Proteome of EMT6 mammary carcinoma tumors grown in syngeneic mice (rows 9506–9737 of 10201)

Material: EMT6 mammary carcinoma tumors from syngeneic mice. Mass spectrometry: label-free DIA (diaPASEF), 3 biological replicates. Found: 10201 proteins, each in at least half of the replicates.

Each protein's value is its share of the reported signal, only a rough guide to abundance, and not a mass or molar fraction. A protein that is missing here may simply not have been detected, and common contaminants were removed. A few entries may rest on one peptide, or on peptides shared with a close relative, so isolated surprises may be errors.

{"rank": 9506, "gene": "Q8K207", "name": "Uncharacterized protein C1orf21 homolog", "abundance (ppm)": 1}
{"rank": 9507, "gene": "Cdca7", "name": "Cell division cycle-associated protein 7", "abundance (ppm)": 1}
{"rank": 9508, "gene": "Eif5a2", "name": "Eukaryotic translation initiation factor 5A-2", "abundance (ppm)": 1}
{"rank": 9509, "gene": "Tprn", "name": "Taperin", "abundance (ppm)": 1}
{"rank": 9510, "gene": "Nek3", "name": "Serine/threonine-protein kinase Nek3", "abundance (ppm)": 1}
{"rank": 9511, "gene": "Paip2", "name": "Polyadenylate-binding protein-interacting protein 2", "abundance (ppm)": 1}
{"rank": 9512, "gene": "Prdm5", "name": "PR domain zinc finger protein 5", "abundance (ppm)": 1}
{"rank": 9513, "gene": "Slc2a13", "name": "Proton myo-inositol cotransporter", "abundance (ppm)": 1}
{"rank": 9514, "gene": "Pcbp3", "name": "Poly(rC)-binding protein 3", "abundance (ppm)": 1}
{"rank": 9515, "gene": "Haspin", "name": "Serine/threonine-protein kinase haspin", "abundance (ppm)": 1}
{"rank": 9516, "gene": "Pttg1", "name": "Securin", "abundance (ppm)": 1}
{"rank": 9517, "gene": "Stard10", "name": "START domain-containing protein 10", "abundance (ppm)": 1}
{"rank": 9518, "gene": "Fam135a", "name": "Protein FAM135A", "abundance (ppm)": 1}
{"rank": 9519, "gene": "Rbl2", "name": "Retinoblastoma-like protein 2", "abundance (ppm)": 1}
{"rank": 9520, "gene": "Map3k15", "name": "Mitogen-activated protein kinase kinase kinase 15", "abundance (ppm)": 1}
{"rank": 9521, "gene": "Tctn3", "name": "Tectonic-3", "abundance (ppm)": 1}
{"rank": 9522, "gene": "Taf1b", "name": "TATA box-binding protein-associated factor RNA polymerase I subunit B", "abundance (ppm)": 1}
{"rank": 9523, "gene": "Zmym5", "name": "Zinc finger MYM-type protein 5", "abundance (ppm)": 1}
{"rank": 9524, "gene": "Spag5", "name": "Sperm-associated antigen 5", "abundance (ppm)": 1}
{"rank": 9525, "gene": "Calhm6", "name": "Calcium homeostasis modulator protein 6", "abundance (ppm)": 1}
{"rank": 9526, "gene": "Top3a", "name": "DNA topoisomerase 3-alpha", "abundance (ppm)": 1}
{"rank": 9527, "gene": "Slc19a2", "name": "Thiamine transporter 1", "abundance (ppm)": 1}
{"rank": 9528, "gene": "Irak2", "name": "Interleukin-1 receptor-associated kinase-like 2", "abundance (ppm)": 1}
{"rank": 9529, "gene": "Trim44", "name": "Tripartite motif-containing protein 44", "abundance (ppm)": 1}
{"rank": 9530, "gene": "Rtn4rl2", "name": "Reticulon-4 receptor-like 2", "abundance (ppm)": 1}
{"rank": 9531, "gene": "Map3k1", "name": "Mitogen-activated protein kinase kinase kinase 1", "abundance (ppm)": 1}
{"rank": 9532, "gene": "Vill", "name": "Villin-like protein", "abundance (ppm)": 1}
{"rank": 9533, "gene": "Ticrr", "name": "Treslin", "abundance (ppm)": 1}
{"rank": 9534, "gene": "Wbp1l", "name": "WW domain binding protein 1-like", "abundance (ppm)": 1}
{"rank": 9535, "gene": "Repin1", "name": "DNA-binding protein REPIN1", "abundance (ppm)": 1}
{"rank": 9536, "gene": "Robo4", "name": "Roundabout homolog 4", "abundance (ppm)": 1}
{"rank": 9537, "gene": "Mib2", "name": "E3 ubiquitin-protein ligase MIB2", "abundance (ppm)": 1}
{"rank": 9538, "gene": "Arhgap32", "name": "Rho GTPase-activating protein 32", "abundance (ppm)": 1}
{"rank": 9539, "gene": "Fnip2", "name": "Folliculin-interacting protein 2", "abundance (ppm)": 1}
{"rank": 9540, "gene": "Map2k5", "name": "Dual specificity mitogen-activated protein kinase kinase 5", "abundance (ppm)": 1}
{"rank": 9541, "gene": "Tamalin", "name": "General receptor for phosphoinositides 1-associated scaffold protein", "abundance (ppm)": 1}
{"rank": 9542, "gene": "Kiaa1328", "name": "Protein hinderin", "abundance (ppm)": 1}
{"rank": 9543, "gene": "Cyp2d26", "name": "Cytochrome P450 2D26", "abundance (ppm)": 1}
{"rank": 9544, "gene": "Chd9", "name": "Chromodomain-helicase-DNA-binding protein 9", "abundance (ppm)": 1}
{"rank": 9545, "gene": "Mob3c", "name": "MOB kinase activator 3C", "abundance (ppm)": 1}
{"rank": 9546, "gene": "Snapc3", "name": "snRNA-activating protein complex subunit 3", "abundance (ppm)": 1}
{"rank": 9547, "gene": "Zfand5", "name": "AN1-type zinc finger protein 5", "abundance (ppm)": 1}
{"rank": 9548, "gene": "Ccdc174", "name": "Coiled-coil domain-containing protein 174", "abundance (ppm)": 1}
{"rank": 9549, "gene": "Avil", "name": "Advillin", "abundance (ppm)": 1}
{"rank": 9550, "gene": "Rbm4b", "name": "RNA-binding protein 4B", "abundance (ppm)": 1}
{"rank": 9551, "gene": "Apba1", "name": "Amyloid-beta A4 precursor protein-binding family A member 1", "abundance (ppm)": 1}
{"rank": 9552, "gene": "Tm7sf2", "name": "Delta(14)-sterol reductase TM7SF2", "abundance (ppm)": 1}
{"rank": 9553, "gene": "Lcmt2", "name": "tRNA wybutosine-synthesizing protein 4", "abundance (ppm)": 1}
{"rank": 9554, "gene": "Mgat3", "name": "Beta-1,4-mannosyl-glycoprotein 4-beta-N-acetylglucosaminyltransferase", "abundance (ppm)": 1}
{"rank": 9555, "gene": "Egfl7", "name": "Epidermal growth factor-like protein 7", "abundance (ppm)": 1}
{"rank": 9556, "gene": "Traf3ip3", "name": "TRAF3-interacting JNK-activating modulator", "abundance (ppm)": 1}
{"rank": 9557, "gene": "Slc1a3", "name": "Excitatory amino acid transporter 1", "abundance (ppm)": 1}
{"rank": 9558, "gene": "Chfr", "name": "E3 ubiquitin-protein ligase CHFR", "abundance (ppm)": 1}
{"rank": 9559, "gene": "Prf1", "name": "Perforin-1", "abundance (ppm)": 1}
{"rank": 9560, "gene": "Hhatl", "name": "Protein-cysteine N-palmitoyltransferase HHAT-like protein", "abundance (ppm)": 1}
{"rank": 9561, "gene": "Gpbp1l1", "name": "Vasculin-like protein 1", "abundance (ppm)": 1}
{"rank": 9562, "gene": "Phkg2", "name": "Phosphorylase b kinase gamma catalytic chain, liver/testis isoform", "abundance (ppm)": 1}
{"rank": 9563, "gene": "Rnf10", "name": "E3 ubiquitin-protein ligase RNF10", "abundance (ppm)": 1}
{"rank": 9564, "gene": "Etv3", "name": "ETS translocation variant 3", "abundance (ppm)": 1}
{"rank": 9565, "gene": "Efna5", "name": "Ephrin-A5", "abundance (ppm)": 1}
{"rank": 9566, "gene": "Q3U595", "name": "Synaptic plasticity regulator PANTS", "abundance (ppm)": 1}
{"rank": 9567, "gene": "Mus81", "name": "Structure-specific endonuclease subunit MUS81", "abundance (ppm)": 1}
{"rank": 9568, "gene": "Senp6", "name": "Sentrin-specific protease 6", "abundance (ppm)": 0.99}
{"rank": 9569, "gene": "Map6", "name": "Microtubule-associated protein 6", "abundance (ppm)": 0.99}
{"rank": 9570, "gene": "Cpne7", "name": "Copine-7", "abundance (ppm)": 0.99}
{"rank": 9571, "gene": "Nlrc5", "name": "Protein NLRC5", "abundance (ppm)": 0.99}
{"rank": 9572, "gene": "Fhl5", "name": "Four and a half LIM domains protein 5", "abundance (ppm)": 0.99}
{"rank": 9573, "gene": "Poll", "name": "DNA polymerase lambda", "abundance (ppm)": 0.99}
{"rank": 9574, "gene": "Rwdd2b", "name": "RWD domain-containing protein 2B", "abundance (ppm)": 0.98}
{"rank": 9575, "gene": "Mks1", "name": "Tectonic-like complex member MKS1", "abundance (ppm)": 0.98}
{"rank": 9576, "gene": "Klhl41", "name": "Kelch-like protein 41", "abundance (ppm)": 0.98}
{"rank": 9577, "gene": "Hipk1", "name": "Homeodomain-interacting protein kinase 1", "abundance (ppm)": 0.98}
{"rank": 9578, "gene": "Dynlt3", "name": "Dynein light chain Tctex-type 3", "abundance (ppm)": 0.98}
{"rank": 9579, "gene": "Nacad", "name": "NAC-alpha domain-containing protein 1", "abundance (ppm)": 0.98}
{"rank": 9580, "gene": "Ttll4", "name": "Tubulin monoglutamylase TTLL4", "abundance (ppm)": 0.97}
{"rank": 9581, "gene": "Tmem127", "name": "Transmembrane protein 127", "abundance (ppm)": 0.97}
{"rank": 9582, "gene": "Gask1b", "name": "Golgi-associated kinase 1B", "abundance (ppm)": 0.97}
{"rank": 9583, "gene": "Slamf7", "name": "SLAM family member 7", "abundance (ppm)": 0.97}
{"rank": 9584, "gene": "Pimreg", "name": "Protein PIMREG", "abundance (ppm)": 0.97}
{"rank": 9585, "gene": "Znf728", "name": "Zinc finger protein 728", "abundance (ppm)": 0.97}
{"rank": 9586, "gene": "Gnai1", "name": "Guanine nucleotide-binding protein G(i) subunit alpha-1", "abundance (ppm)": 0.97}
{"rank": 9587, "gene": "Nlrp4c", "name": "NACHT, LRR and PYD domains-containing protein 4C", "abundance (ppm)": 0.97}
{"rank": 9588, "gene": "Zc3h12a", "name": "Endoribonuclease ZC3H12A", "abundance (ppm)": 0.96}
{"rank": 9589, "gene": "Gcnt2", "name": "N-acetyllactosaminide beta-1,6-N-acetylglucosaminyl-transferase", "abundance (ppm)": 0.96}
{"rank": 9590, "gene": "Nlrc4", "name": "NLR family CARD domain-containing protein 4", "abundance (ppm)": 0.96}
{"rank": 9591, "gene": "Cep152", "name": "Centrosomal protein of 152 kDa", "abundance (ppm)": 0.96}
{"rank": 9592, "gene": "Ift57", "name": "Intraflagellar transport protein 57 homolog", "abundance (ppm)": 0.96}
{"rank": 9593, "gene": "Znf182", "name": "Zinc finger protein 182", "abundance (ppm)": 0.96}
{"rank": 9594, "gene": "Coa6", "name": "Cytochrome c oxidase assembly factor 6 homolog", "abundance (ppm)": 0.95}
{"rank": 9595, "gene": "Plekha6", "name": "Pleckstrin homology domain-containing family A member 6", "abundance (ppm)": 0.95}
{"rank": 9596, "gene": "Mpg", "name": "DNA-3-methyladenine glycosylase", "abundance (ppm)": 0.95}
{"rank": 9597, "gene": "Fignl1", "name": "Fidgetin-like protein 1", "abundance (ppm)": 0.95}
{"rank": 9598, "gene": "Pias3", "name": "E3 SUMO-protein ligase PIAS3", "abundance (ppm)": 0.95}
{"rank": 9599, "gene": "Cadm3", "name": "Cell adhesion molecule 3", "abundance (ppm)": 0.95}
{"rank": 9600, "gene": "Lrrcc1", "name": "Leucine-rich repeat and coiled-coil domain-containing protein 1", "abundance (ppm)": 0.95}
{"rank": 9601, "gene": "Znf12", "name": "Zinc finger protein 12", "abundance (ppm)": 0.95}
{"rank": 9602, "gene": "Fxyd1", "name": "Phospholemman", "abundance (ppm)": 0.95}
{"rank": 9603, "gene": "Nfya", "name": "Nuclear transcription factor Y subunit alpha", "abundance (ppm)": 0.94}
{"rank": 9604, "gene": "Sp2", "name": "Transcription factor Sp2", "abundance (ppm)": 0.94}
{"rank": 9605, "gene": "Trmt2b", "name": "tRNA (uracil-5-)-methyltransferase homolog B", "abundance (ppm)": 0.94}
{"rank": 9606, "gene": "Ttc9", "name": "Tetratricopeptide repeat protein 9A", "abundance (ppm)": 0.94}
{"rank": 9607, "gene": "Swsap1", "name": "ATPase SWSAP1", "abundance (ppm)": 0.94}
{"rank": 9608, "gene": "Gkap1", "name": "G kinase-anchoring protein 1", "abundance (ppm)": 0.94}
{"rank": 9609, "gene": "Gypc", "name": "Glycophorin-C", "abundance (ppm)": 0.94}
{"rank": 9610, "gene": "Ankrd26", "name": "Ankyrin repeat domain-containing protein 26", "abundance (ppm)": 0.94}
{"rank": 9611, "gene": "Zfpm1", "name": "Zinc finger protein ZFPM1", "abundance (ppm)": 0.93}
{"rank": 9612, "gene": "Slc49a3", "name": "Solute carrier family 49 member A3", "abundance (ppm)": 0.93}
{"rank": 9613, "gene": "Tfb2m", "name": "Dimethyladenosine transferase 2, mitochondrial", "abundance (ppm)": 0.93}
{"rank": 9614, "gene": "Kctd6", "name": "BTB/POZ domain-containing protein KCTD6", "abundance (ppm)": 0.93}
{"rank": 9615, "gene": "Eola1", "name": "Protein EOLA1", "abundance (ppm)": 0.92}
{"rank": 9616, "gene": "Gas2l3", "name": "GAS2-like protein 3", "abundance (ppm)": 0.92}
{"rank": 9617, "gene": "Coprs", "name": "Coordinator of PRMT5 and differentiation stimulator", "abundance (ppm)": 0.92}
{"rank": 9618, "gene": "Xylt1", "name": "Xylosyltransferase 1", "abundance (ppm)": 0.92}
{"rank": 9619, "gene": "Abhd17c", "name": "Alpha/beta hydrolase domain-containing protein 17C", "abundance (ppm)": 0.92}
{"rank": 9620, "gene": "Rpain", "name": "RPA-interacting protein", "abundance (ppm)": 0.92}
{"rank": 9621, "gene": "Kif1a", "name": "Kinesin-like protein KIF1A", "abundance (ppm)": 0.92}
{"rank": 9622, "gene": "Nucks1", "name": "Nuclear ubiquitous casein and cyclin-dependent kinase substrate 1", "abundance (ppm)": 0.91}
{"rank": 9623, "gene": "Mmgt2", "name": "Membrane magnesium transporter 2", "abundance (ppm)": 0.91}
{"rank": 9624, "gene": "Fbxo21", "name": "F-box only protein 21", "abundance (ppm)": 0.91}
{"rank": 9625, "gene": "Paxx", "name": "Protein PAXX", "abundance (ppm)": 0.91}
{"rank": 9626, "gene": "Atp10d", "name": "Phospholipid-transporting ATPase VD", "abundance (ppm)": 0.91}
{"rank": 9627, "gene": "Nhsl2", "name": "NHS-like protein 2", "abundance (ppm)": 0.91}
{"rank": 9628, "gene": "Cntnap1", "name": "Contactin-associated protein 1", "abundance (ppm)": 0.91}
{"rank": 9629, "gene": "Znf513", "name": "Zinc finger protein 513", "abundance (ppm)": 0.9}
{"rank": 9630, "gene": "Mapkapk5", "name": "MAP kinase-activated protein kinase 5", "abundance (ppm)": 0.9}
{"rank": 9631, "gene": "Gpatch2l", "name": "G patch domain-containing protein 2-like", "abundance (ppm)": 0.9}
{"rank": 9632, "gene": "Cenpw", "name": "Centromere protein W", "abundance (ppm)": 0.9}
{"rank": 9633, "gene": "Adprm", "name": "Manganese-dependent ADP-ribose/CDP-alcohol diphosphatase", "abundance (ppm)": 0.9}
{"rank": 9634, "gene": "Fcmr", "name": "Immunoglobulin mu Fc receptor", "abundance (ppm)": 0.9}
{"rank": 9635, "gene": "Mtss2", "name": "Protein MTSS 2", "abundance (ppm)": 0.9}
{"rank": 9636, "gene": "Vegfd", "name": "Vascular endothelial growth factor D", "abundance (ppm)": 0.9}
{"rank": 9637, "gene": "Snai1", "name": "Zinc finger protein SNAI1", "abundance (ppm)": 0.89}
{"rank": 9638, "gene": "Phf20", "name": "PHD finger protein 20", "abundance (ppm)": 0.89}
{"rank": 9639, "gene": "Dcaf12", "name": "DDB1- and CUL4-associated factor 12", "abundance (ppm)": 0.89}
{"rank": 9640, "gene": "Blnk", "name": "B-cell linker protein", "abundance (ppm)": 0.89}
{"rank": 9641, "gene": "Lad1", "name": "Ladinin-1", "abundance (ppm)": 0.89}
{"rank": 9642, "gene": "Tmem94", "name": "Transmembrane protein 94", "abundance (ppm)": 0.89}
{"rank": 9643, "gene": "Gucy1a1", "name": "Guanylate cyclase soluble subunit alpha-1", "abundance (ppm)": 0.89}
{"rank": 9644, "gene": "Msl3", "name": "MSL complex subunit 3", "abundance (ppm)": 0.88}
{"rank": 9645, "gene": "Pard6b", "name": "Partitioning defective 6 homolog beta", "abundance (ppm)": 0.88}
{"rank": 9646, "gene": "Cyp2u1", "name": "Cytochrome P450 2U1", "abundance (ppm)": 0.88}
{"rank": 9647, "gene": "Lat2", "name": "Linker for activation of T-cells family member 2", "abundance (ppm)": 0.88}
{"rank": 9648, "gene": "Tspyl1", "name": "Testis-specific Y-encoded-like protein 1", "abundance (ppm)": 0.88}
{"rank": 9649, "gene": "Gli3", "name": "Transcriptional activator GLI3", "abundance (ppm)": 0.88}
{"rank": 9650, "gene": "Sh2d5", "name": "SH2 domain-containing protein 5", "abundance (ppm)": 0.88}
{"rank": 9651, "gene": "Znf335", "name": "Zinc finger protein 335", "abundance (ppm)": 0.88}
{"rank": 9652, "gene": "Otud5", "name": "OTU domain-containing protein 5", "abundance (ppm)": 0.88}
{"rank": 9653, "gene": "Usp54", "name": "Ubiquitin carboxyl-terminal hydrolase 54", "abundance (ppm)": 0.88}
{"rank": 9654, "gene": "Cables2", "name": "CDK5 and ABL1 enzyme substrate 2", "abundance (ppm)": 0.88}
{"rank": 9655, "gene": "Zmat1", "name": "Zinc finger matrin-type protein 1", "abundance (ppm)": 0.87}
{"rank": 9656, "gene": "Epb41l4a", "name": "Band 4.1-like protein 4A", "abundance (ppm)": 0.87}
{"rank": 9657, "gene": "Insig1", "name": "Insulin-induced gene 1 protein", "abundance (ppm)": 0.87}
{"rank": 9658, "gene": "Dtna", "name": "Dystrobrevin alpha", "abundance (ppm)": 0.87}
{"rank": 9659, "gene": "Sulf2", "name": "Extracellular sulfatase Sulf-2", "abundance (ppm)": 0.87}
{"rank": 9660, "gene": "Srr", "name": "Serine racemase", "abundance (ppm)": 0.87}
{"rank": 9661, "gene": "Ube2e2", "name": "Ubiquitin-conjugating enzyme E2 E2", "abundance (ppm)": 0.87}
{"rank": 9662, "gene": "Kmt5c", "name": "Histone-lysine N-methyltransferase KMT5C", "abundance (ppm)": 0.87}
{"rank": 9663, "gene": "Ppl", "name": "Periplakin", "abundance (ppm)": 0.87}
{"rank": 9664, "gene": "Adcy4", "name": "Adenylate cyclase type 4", "abundance (ppm)": 0.87}
{"rank": 9665, "gene": "Baiap2l1", "name": "BAR/IMD domain-containing adapter protein 2-like 1", "abundance (ppm)": 0.86}
{"rank": 9666, "gene": "Nr1h2", "name": "Oxysterols receptor LXR-beta", "abundance (ppm)": 0.86}
{"rank": 9667, "gene": "Rtn1", "name": "Reticulon-1", "abundance (ppm)": 0.86}
{"rank": 9668, "gene": "Grap", "name": "GRB2-related adapter protein", "abundance (ppm)": 0.86}
{"rank": 9669, "gene": "Mmrn1", "name": "Multimerin-1", "abundance (ppm)": 0.86}
{"rank": 9670, "gene": "Trerf1", "name": "Transcriptional-regulating factor 1", "abundance (ppm)": 0.86}
{"rank": 9671, "gene": "Bbc3", "name": "Bcl-2-binding component 3", "abundance (ppm)": 0.86}
{"rank": 9672, "gene": "Arhgap19", "name": "Rho GTPase-activating protein 19", "abundance (ppm)": 0.86}
{"rank": 9673, "gene": "Cdc25c", "name": "M-phase inducer phosphatase 3", "abundance (ppm)": 0.85}
{"rank": 9674, "gene": "Kirrel3", "name": "Kin of IRRE-like protein 3", "abundance (ppm)": 0.85}
{"rank": 9675, "gene": "Odf2", "name": "Outer dense fiber protein 2", "abundance (ppm)": 0.85}
{"rank": 9676, "gene": "Rmnd5b", "name": "E3 ubiquitin-protein transferase RMND5B", "abundance (ppm)": 0.85}
{"rank": 9677, "gene": "Znf583", "name": "Zinc finger protein 583", "abundance (ppm)": 0.85}
{"rank": 9678, "gene": "Cracr2b", "name": "EF-hand calcium-binding domain-containing protein 4A", "abundance (ppm)": 0.85}
{"rank": 9679, "gene": "Mtfmt", "name": "Methionyl-tRNA formyltransferase, mitochondrial", "abundance (ppm)": 0.85}
{"rank": 9680, "gene": "Cenpt", "name": "Centromere protein T", "abundance (ppm)": 0.84}
{"rank": 9681, "gene": "Laptm5", "name": "Lysosomal-associated transmembrane protein 5", "abundance (ppm)": 0.84}
{"rank": 9682, "gene": "Tspan5", "name": "Tetraspanin-5", "abundance (ppm)": 0.84}
{"rank": 9683, "gene": "Klhl24", "name": "Kelch-like protein 24", "abundance (ppm)": 0.84}
{"rank": 9684, "gene": "Tatdn3", "name": "Putative deoxyribonuclease TATDN3", "abundance (ppm)": 0.84}
{"rank": 9685, "gene": "Npat", "name": "Protein NPAT", "abundance (ppm)": 0.84}
{"rank": 9686, "gene": "Tcf7", "name": "Transcription factor 7", "abundance (ppm)": 0.84}
{"rank": 9687, "gene": "Acot6", "name": "Acyl-coenzyme A thioesterase 6", "abundance (ppm)": 0.84}
{"rank": 9688, "gene": "Asb7", "name": "Ankyrin repeat and SOCS box protein 7", "abundance (ppm)": 0.84}
{"rank": 9689, "gene": "Ptpn3", "name": "Tyrosine-protein phosphatase non-receptor type 3", "abundance (ppm)": 0.83}
{"rank": 9690, "gene": "Dkk3", "name": "Dickkopf-related protein 3", "abundance (ppm)": 0.83}
{"rank": 9691, "gene": "Plb1", "name": "Phospholipase B1, membrane-associated", "abundance (ppm)": 0.83}
{"rank": 9692, "gene": "Sh2b3", "name": "SH2B adapter protein 3", "abundance (ppm)": 0.82}
{"rank": 9693, "gene": "Mier3", "name": "Mesoderm induction early response protein 3", "abundance (ppm)": 0.82}
{"rank": 9694, "gene": "Hykk", "name": "Hydroxylysine kinase", "abundance (ppm)": 0.82}
{"rank": 9695, "gene": "Tmem267", "name": "Transmembrane protein 267", "abundance (ppm)": 0.82}
{"rank": 9696, "gene": "Bbs5", "name": "BBSome complex member BBS5", "abundance (ppm)": 0.82}
{"rank": 9697, "gene": "Cd55b", "name": "Complement decay-accelerating factor transmembrane isoform", "abundance (ppm)": 0.82}
{"rank": 9698, "gene": "Sanbr", "name": "SANT and BTB domain regulator of class switch recombination", "abundance (ppm)": 0.82}
{"rank": 9699, "gene": "Zfand2a", "name": "AN1-type zinc finger protein 2A", "abundance (ppm)": 0.81}
{"rank": 9700, "gene": "Nudt22", "name": "Uridine diphosphate glucose pyrophosphatase NUDT22", "abundance (ppm)": 0.81}
{"rank": 9701, "gene": "Cep57", "name": "Centrosomal protein of 57 kDa", "abundance (ppm)": 0.81}
{"rank": 9702, "gene": "Ceacam2", "name": "Cell adhesion molecule CEACAM2", "abundance (ppm)": 0.81}
{"rank": 9703, "gene": "Fbxo46", "name": "F-box only protein 46", "abundance (ppm)": 0.81}
{"rank": 9704, "gene": "Ipp", "name": "Actin-binding protein IPP", "abundance (ppm)": 0.81}
{"rank": 9705, "gene": "Stoml1", "name": "Stomatin-like protein 1", "abundance (ppm)": 0.81}
{"rank": 9706, "gene": "Slc25a43", "name": "Solute carrier family 25 member 43", "abundance (ppm)": 0.81}
{"rank": 9707, "gene": "Cdh2", "name": "Cadherin-2", "abundance (ppm)": 0.81}
{"rank": 9708, "gene": "Ccnt2", "name": "Cyclin-T2", "abundance (ppm)": 0.81}
{"rank": 9709, "gene": "Smim1", "name": "Small integral membrane protein 1", "abundance (ppm)": 0.81}
{"rank": 9710, "gene": "Nlgn4l/Nlgn2/Nlgn3", "name": "Neuroligin 4-like", "abundance (ppm)": 0.8}
{"rank": 9711, "gene": "Cdkn2b", "name": "Cyclin-dependent kinase 4 inhibitor B", "abundance (ppm)": 0.8}
{"rank": 9712, "gene": "Dnmt3b", "name": "DNA (cytosine-5)-methyltransferase 3B", "abundance (ppm)": 0.8}
{"rank": 9713, "gene": "Has2", "name": "Hyaluronan synthase 2", "abundance (ppm)": 0.8}
{"rank": 9714, "gene": "Emcn", "name": "Endomucin", "abundance (ppm)": 0.8}
{"rank": 9715, "gene": "Sapcd2", "name": "Suppressor APC domain-containing protein 2", "abundance (ppm)": 0.8}
{"rank": 9716, "gene": "Tbx15", "name": "T-box transcription factor TBX15", "abundance (ppm)": 0.8}
{"rank": 9717, "gene": "Fam219b", "name": "Protein FAM219B", "abundance (ppm)": 0.8}
{"rank": 9718, "gene": "Zkscan3", "name": "Zinc finger protein with KRAB and SCAN domains 3", "abundance (ppm)": 0.8}
{"rank": 9719, "gene": "Asnsd1", "name": "Asparagine synthetase domain-containing protein 1", "abundance (ppm)": 0.8}
{"rank": 9720, "gene": "Haao", "name": "3-hydroxyanthranilate 3,4-dioxygenase", "abundance (ppm)": 0.8}
{"rank": 9721, "gene": "Phc1", "name": "Polyhomeotic-like protein 1", "abundance (ppm)": 0.79}
{"rank": 9722, "gene": "Sh2d1a", "name": "SH2 domain-containing protein 1A", "abundance (ppm)": 0.79}
{"rank": 9723, "gene": "Habp4", "name": "Intracellular hyaluronan-binding protein 4", "abundance (ppm)": 0.79}
{"rank": 9724, "gene": "Pja1", "name": "E3 ubiquitin-protein ligase Praja-1", "abundance (ppm)": 0.79}
{"rank": 9725, "gene": "Insyn2a", "name": "Inhibitory synaptic factor 2A", "abundance (ppm)": 0.79}
{"rank": 9726, "gene": "Kdm6b", "name": "Lysine-specific demethylase 6B", "abundance (ppm)": 0.79}
{"rank": 9727, "gene": "Gimap8", "name": "GTPase IMAP family member 8", "abundance (ppm)": 0.79}
{"rank": 9728, "gene": "Atp1b2", "name": "Sodium/potassium-transporting ATPase subunit beta-2", "abundance (ppm)": 0.79}
{"rank": 9729, "gene": "Atg16l2", "name": "Protein Atg16l2", "abundance (ppm)": 0.79}
{"rank": 9730, "gene": "Rad54l2", "name": "Helicase ARIP4", "abundance (ppm)": 0.79}
{"rank": 9731, "gene": "Pkd1l1", "name": "Polycystin-1-like protein 1", "abundance (ppm)": 0.79}
{"rank": 9732, "gene": "Cd4", "name": "T-cell surface glycoprotein CD4", "abundance (ppm)": 0.79}
{"rank": 9733, "gene": "Sfmbt1", "name": "Scm-like with four MBT domains protein 1", "abundance (ppm)": 0.79}
{"rank": 9734, "gene": "Mlxip", "name": "MLX-interacting protein", "abundance (ppm)": 0.79}
{"rank": 9735, "gene": "Dzip3", "name": "E3 ubiquitin-protein ligase DZIP3", "abundance (ppm)": 0.78}
{"rank": 9736, "gene": "Alms1", "name": "Centrosome-associated protein ALMS1", "abundance (ppm)": 0.78}
{"rank": 9737, "gene": "Brsk2", "name": "Serine/threonine-protein kinase BRSK2", "abundance (ppm)": 0.78}